**Homo sapiens EVI5-like protein (EVI5L) [Q96CN4]**

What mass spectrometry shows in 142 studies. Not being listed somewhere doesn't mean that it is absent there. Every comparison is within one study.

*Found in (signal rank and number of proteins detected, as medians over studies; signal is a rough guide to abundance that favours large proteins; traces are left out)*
  LPS141 cells; rank 730 of 6600 (1 study)
  NCI-H292 cells; rank 1300 of 6000 (1 study)
  prefrontal cortex; rank 1700 of 8500 (1 study)
  induced neurons; rank 1800 of 7800 (2 studies, 1300 to 2200)
  NCI-H929 cells; rank 2100 of 8500 (1 study)
  iPSC-derived neural cells; rank 2100 of 8300 (1 study)
  coronary artery smooth muscle cells; rank 1500 of 3600 (2 studies, 1400 to 1500)
  right atrium; rank 1800 of 5300 (1 study)
  iPSC-derived cortical neurons; rank 1900 of 5500 (2 studies, 1000 to 2800)
  MO3.13 cells; rank 1100 of 2000 (1 study)
  left atrium; rank 2000 of 5300 (1 study)
  testis; rank 1300 of 2000 (1 study)
  CA1 region of hippocampus; rank 2100 of 5300 (1 study)
  MRC-5 cells (Homo sapiens with Simian adenovirus Y25 with Severe acute respiratory syndrome coronavirus 2); rank 2200 of 5900 (1 study)
  MRC-5 cells; rank 2300 of 5900 (1 study)
  cerebral cortex; rank 2300 of 5600 (1 study)
  platelets; rank 1700 of 3100 (1 study)
  perirhinal cortex; rank 2200 of 4900 (1 study)
  hippocampal graft (Homo sapiens with Mus musculus); rank 2800 of 7600 (1 study)
  iPSC-derived neuronal cells; rank 2800 of 7600 (1 study)
  blood platelets; rank 2200 of 4100 (1 study)
  entorhinal cortex; rank 2500 of 4800 (1 study)
  hippocampus; rank 2500 of 4700 (2 studies, 2500 to 2600)
  MAST109 cells; rank 3600 of 8700 (1 study)
  NB1 cells; rank 3100 of 6700 (1 study)
  iPSC-derived dopaminergic neurons; rank 3600 of 8800 (1 study)
  cortical organoids; rank 2700 of 4900 (3 studies, 1700 to 2900)
  iPSC-derived neurons; rank 3300 of 6900 (3 studies, 3000 to 4100)
  mesangial cells; rank 3300 of 6800 (1 study)
  mesenchymal stem cells; rank 3400 of 6900 (2 studies, 2900 to 3800)
  midbrain organoids; rank 3200 of 6300 (1 study)
  GAMG cells; rank 3300 of 6600 (1 study)
  premotor cortex; rank 2600 of 3700 (1 study)
  fibroblasts; rank 3300 of 6000 (2 studies, 2300 to 4300)
  OVCAR-8 cells; rank 3300 of 6000 (1 study)
  skin fibroblasts; rank 3500 of 6700 (2 studies, 2400 to 4600)
  neurons; rank 3300 of 5800 (1 study)
  SH-SY5Y cells; rank 4000 of 8600 (4 studies, 2700 to 6300)
  KCNR cells; rank 4100 of 8700 (1 study)
  iPSC-derived astrocytes (Homo sapiens with JC polyomavirus); rank 3800 of 7600 (1 study)
  cerebral organoids; rank 3700 of 7300 (2 studies, 3000 to 4500)
  Mast97 cells; rank 4100 of 8700 (1 study)
  white matter; rank 3700 of 6900 (1 study)
  trophoblast stem cells; rank 2900 of 4400 (1 study)
  MM.1S cells; rank 3900 of 7600 (2 studies, 3300 to 4500)
  synovial membrane; rank 3700 of 7000 (1 study)
  double-positive cells; rank 3400 of 5800 (1 study)
  hTERT RPE-1 cells; rank 3900 of 7100 (1 study)
  renal proximal tubular epithelial cells; rank 3700 of 6400 (1 study)
  differentiated neural progenitor cells; rank 3600 of 5900 (1 study)
  iPSC-derived cardiomyocytes; rank 3800 of 6500 (1 study)
  renal proximal tubular epithelial cells (Homo sapiens with BK polyomavirus); rank 3800 of 6400 (1 study)
  JJN-3 cells; rank 4400 of 8400 (1 study)
  temporal cortex; rank 3600 of 5300 (1 study)
  MDA-MB-231 cells; rank 4300 of 7700 (7 studies, 2000 to 6600)
  fibroblasts (Homo sapiens with Murine respirovirus); rank 4200 of 7300 (1 study)
  kidney tubular epithelial cells; rank 4800 of 9200 (1 study)
  TT cells; rank 4500 of 8100 (1 study)
  MCF7 and T47D cells; rank 4300 of 7400 (1 study)
  1BR3-hTERT cells; rank 4300 of 7400 (1 study)
  substantia nigra; rank 3700 of 5200 (1 study)
  Ishikawa cells; rank 4200 of 6800 (1 study)
  colon organoids; rank 4400 of 7500 (1 study)
  RCC4 cells; rank 4100 of 6300 (1 study)
  kidney; rank 4100 of 6400 (1 study)
  KG-1a cells; rank 4000 of 6000 (1 study)
  lentoid bodies; rank 4800 of 8700 (1 study)
  COR-L24 cells; rank 4800 of 8500 (1 study)
  SW620 cells; rank 4400 of 7200 (1 study)
  iPSC-derived midbrain dopaminergic neurons; rank 4400 of 6800 (2 studies, 4000 to 4800)
  LM2 cells; rank 4600 of 7400 (1 study)
  DAOY cells; rank 4500 of 7000 (1 study)
  MIA PaCa-2 cells; rank 4500 of 7000 (1 study)
  HMy2.C1R cells; rank 4800 of 7700 (1 study)
  HFFF-TERT fibroblasts (Homo sapiens with human cytomegalovirus); rank 4700 of 7300 (1 study)
  glioblastoma cells; rank 4600 of 7200 (3 studies, 4000 to 6100)
  NCI-H1975 cells; rank 4900 of 7900 (1 study)
  VCaP cells; rank 4700 of 7100 (1 study)
  ARPE-19 cells; rank 5100 of 8300 (1 study)
  PC-3 cells; rank 5000 of 7600 (3 studies, 4700 to 5400)
  SW1990 cells; rank 4900 of 7000 (1 study)
  Huh7 cells; rank 6000 of 10000 (2 studies, 4600 to 7500)
  PANC-1 cells; rank 5700 of 8600 (1 study)
  HEK293 Flp-In cells; rank 5600 of 8400 (1 study)
  LNCaP cells; rank 5800 of 8800 (1 study)
  Merkel cell carcinoma xenograft tumor (Homo sapiens with Mus musculus); rank 6400 of 11000 (1 study)
  foreskin fibroblasts; rank 5900 of 9000 (1 study)
  medulloblastoma; rank 5700 of 8200 (1 study)
  medulloblastoma tumor; rank 5800 of 8300 (1 study)
  prostate cancer cells; rank 6400 of 9600 (1 study)
  HEK293 cells; rank 6200 of 8900 (4 studies, 3400 to 6700)
  MDA-MB-468 cells; rank 6800 of 11000 (1 study)

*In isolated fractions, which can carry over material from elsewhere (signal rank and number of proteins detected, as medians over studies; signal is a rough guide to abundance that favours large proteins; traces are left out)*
  aorta, anion exchange late peak; rank 190 of 1200 (1 study)
  aorta, anion exchange early peak; rank 210 of 1200 (1 study)
  brain, sarkosyl-insoluble fraction; rank 610 of 2500 (1 study)
  angular gyrus, sarkosyl-insoluble fraction; rank 1700 of 7500 (1 study)

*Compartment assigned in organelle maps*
  cytosol; NCI-H1568 cells, NCI-H1975 cells, HEK293 cells, SGBS adipocytes, SGBS preadipocytes, iNeurons

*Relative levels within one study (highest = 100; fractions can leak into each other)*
  HCC1187 cells 100, HCC1937 cells 83, HCC1569 cells 76, HCC70 cells 66, down to HCC1954 cells 46
  MDA-MB-157 cells 100, HCC1419 cells 85, BT-20 cells 55, HCC1143 cells 53, down to CAL-51 cells 37
  MDA-MB-231 cells 100, MDA-MB-453 cells 91, SUM185PE cells 67, HCC1937 cells 63, down to HCC1599 cells 36
  KARPAS-45 cells 100, COG-LL-394h cells 94, NALM-16 cells 90, COG-LL-317 cells 81, down to MN-60 cells 27

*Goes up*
  osteogenic induction for 14 days vs growth medium (day 0), control shRNA cells, in human ASC/TERT1 adipose-derived mesenchymal stem cells carrying a control shRNA vector: 2× (n=3)
  day 120 vs day 0 of differentiation, in human cerebral organoids derived from stem cells: 1.9× (n=4)
  FBL knockdown vs scrambled control, 96 h, in cultured human cells: 1.3× (n=3)
  14 days of differentiation (PBS) vs undifferentiated, in human neural stem cells differentiated in culture for 14 days vs human neural stem cells in culture: 2.1× (n=3)
  embryoid bodies vs iPSCs, in embryoid bodies differentiated from human hi12 iPSCs vs human hi12 induced pluripotent stem cells: 1.6× (n=3)
  chronic heat stress 39 °C for 4 days vs 37 °C, Hsp90α knockout, in human HEK293T cells: 1.5× (n=3)
  chronic heat stress 39 °C for 4 days vs 37 °C, Hsp90β knockout, in human HEK293T cells: 1.5× (n=3)
  replicative senescent vs proliferative, in NP-40-insoluble fraction of human IMR90 lung fibroblasts: 1.5× (n=4)
  replicative senescent vs proliferative, both ATP-supplemented, in NP-40-soluble fraction of human IMR90 lung fibroblasts: 1.5× (n=4)
  replicative senescent vs proliferative, in total lysate of human IMR90 lung fibroblasts: 1.5× (n=4)
  replicative senescence vs proliferative cells, in human IMR90 lung fibroblasts: 1.6× (n=4)
  Ngn2-induced neurons (18 days) vs hiPSCs, in human hiPSC-derived Ngn2-induced neurons vs human hiPSCs: 16× (n=2)
  day 1 vs day 0 of neuronal differentiation, in H9 human embryonic stem cells differentiating into induced neurons by NGN2 induction: 1.4× (n=2)
  day 2 vs day 0 of neuronal differentiation, in H9 human embryonic stem cells differentiating into induced neurons by NGN2 induction: 1.7× (n=2)
  day 4 vs day 0 of neuronal differentiation, in H9 human embryonic stem cells differentiating into induced neurons by NGN2 induction: 1.7× (n=2)
  day 6 vs day 0 of neuronal differentiation, in H9 human embryonic stem cells differentiating into induced neurons by NGN2 induction: 1.9× (n=2); this study has 3 more such comparisons
  9 days of differentiation vs undifferentiated iPSCs, in human iPSC-derived NGN2-induced glial-free excitatory neurons (igNeurons) differentiated from iPSCs: quantified only in Day 9 (n=3)
  day 40 neurons vs undifferentiated iPSCs, in human iPSC-derived NGN2-induced glial-free excitatory neurons (igNeurons) differentiated from iPSCs: quantified only in Day 40 (n=3)
  day 7 of neuronal induction vs undifferentiated iPSCs, in human iPSC-derived cells carrying doxycycline-inducible NGN2, cultured feeder-free: quantified only in Day 7 neurons (n=3)
  day 14 of neuronal induction vs undifferentiated iPSCs, in human iPSC-derived cells carrying doxycycline-inducible NGN2, cultured feeder-free: quantified only in Day 14 neurons (n=3)
  day 60 vs day 5 of maturation, cTnC D65A mutant, in human iPSC-derived cardiomyocytes: 9.7× (n=3)
  day 17 of differentiation vs day 0, in human induced pluripotent stem cells differentiated into keratinocytes in culture: 3× (n=5)
  day 7 of neuronal differentiation vs undifferentiated iPSCs, in human KOLF2.1J iPSCs differentiated into neurons in culture: 3.4× (n=5)
  day 10 of neuronal differentiation vs undifferentiated iPSCs, in human KOLF2.1J iPSCs differentiated into neurons in culture: 4.7× (n=5)
  day 14 of neuronal differentiation vs undifferentiated iPSCs, in human KOLF2.1J iPSCs differentiated into neurons in culture: 6.5× (n=5)
  day 21 of neuronal differentiation vs undifferentiated iPSCs, in human KOLF2.1J iPSCs differentiated into neurons in culture: 8.6× (n=5)
  day 28 of neuronal differentiation vs undifferentiated iPSCs, in human KOLF2.1J iPSCs differentiated into neurons in culture: 7.9× (n=5)
  differentiation day 4 (96 h) vs proliferating myoblasts (day -1), in immortalized human KM155C25 skeletal muscle satellite cells: 1.4× (n=3)
  STARD7 shRNA knockdown vs control shRNA, in human MCF7 breast cancer cells: 2.5× (n=3)
  long-term estrogen-deprived (LTED) cells in their own estrogen-free medium vs parental cells in normal medium, in human MCF7 breast cancer cells: quantified only in LTED (n=3)
  palbociclib (7 days) vs DMSO, in serum-containing medium, in human MDA-MB-231 breast cancer cells: 1.5× (n=2)
  palbociclib (7 days) vs DMSO, serum-free medium for the last 24 h, in human MDA-MB-231 breast cancer cells: 1.4× (n=3)
  day 3 vs day 0 of neuronal induction, 2D culture, in human ReNcell neural stem cells differentiated into neurons: 2.8× (n=2)
  day 8 vs day 0 of neuronal induction, 2D culture, in human ReNcell neural stem cells differentiated into neurons: 3.3× (n=2)
  day 18 vs day 0 of neuronal induction, 2D culture, in human ReNcell neural stem cells differentiated into neurons: 3× (n=2)
  day 8 vs day 0 of neuronal induction, 3D culture, in human ReNcell neural stem cells differentiated into neurons: 1.6× (n=2)
  day 18 vs day 0 of neuronal induction, 3D culture, in human ReNcell neural stem cells differentiated into neurons: 1.6× (n=2)
  palbociclib alone (enlarged) vs palbociclib plus Torin1 for 6 days, in human RPE1 cells arrested in G1 with palbociclib: 1.4× (n=3)
  DOT1L inhibitor plus EZH2 inhibitor vs DMSO, in human SU-DHL-6 diffuse large B cell lymphoma cells: 1.7× (n=4)
  Sertoli cell only syndrome vs obstructive azoospermia with normal spermatogenesis, in formalin-fixed paraffin-embedded testis biopsies from men with azoospermia: 2.1× (n=9)
  tRNALeu(TAA) transfection vs no tRNA, both with 100 nM camptothecin, in human TOV-112D ovarian cancer cells treated with transfection reagent: 1.7× (n=3)
  2% DMSO vs N2B27 medium without DMSO, in human naive pluripotent stem cells differentiated in 2D culture toward trophectoderm: 2.3×

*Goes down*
  BRG1 knockout after 8 months vs early time point, in human HCT116 colorectal cancer cells: 1.4× (n=2)
  KRAS G12D vs wild-type KRAS expression, in human HEK293 Flp-In T-REx cells with tetracycline-induced KRAS-APEX2 fusion: 1.6× (n=3)
  abasic-modified miR-34a vs negative control siRNA, in human HEK293T cells: 1.4× (n=5)
  iPSC 201B7 vs parental dermal fibroblasts, in human induced pluripotent stem cells 201B7 vs human dermal fibroblasts HDF1388 in culture: 4× (n=3)

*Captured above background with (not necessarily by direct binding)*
  wild-type ZFP36L1-APEX2 pull-down vs GFP-APEX2 control, in streptavidin pull-downs of APEX2-labelled proteins from human HEK293T cells expressing APEX2 fusion constructs: 2.6× (n=3)

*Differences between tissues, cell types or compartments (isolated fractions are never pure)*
  nucleus vs cytosol, resting cells, in Homo sapiens CD4+ T cells: 2.2× lower (n=3)
  membrane/organelle fraction vs cytosol, resting cells, in Homo sapiens CD4+ T cells: 2.3× lower (n=3)
  hSYN1::dTomato+ neurons vs SOX2::EGFP+ progenitors at day 60, in Homo sapiens: 1.7× higher (n=3)
  type II vs type I fibers, before training, in Homo sapiens skeletal muscle: quantified only in Men type I pre (n=12)
  type II vs type I fibers, before training, in Homo sapiens skeletal muscle: quantified only in Women type I pre (n=12)

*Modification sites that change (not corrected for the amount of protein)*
  S65 phosphorylation (Q96CN4): 10% serum (10 min) vs untreated, in human HaCaT cells: 22× lower (n=4)